Candida albicans PLB3 Lysophospholipase

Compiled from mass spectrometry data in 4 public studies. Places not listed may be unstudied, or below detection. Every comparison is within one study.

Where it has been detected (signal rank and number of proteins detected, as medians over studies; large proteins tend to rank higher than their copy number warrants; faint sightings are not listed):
- cultured cells; #1500 of 3600 (3 studies, 810 to 2200)
- bone marrow-derived macrophages (Mus musculus with Candida albicans); #3800 of 9300 (1 study)

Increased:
- Candida albicans SC5314 cells; Lee medium vs YNB minimal medium: 3.6× (n=4)
- Candida albicans SC5314 cells; Spider medium vs YNB minimal medium: 3.2× (n=4)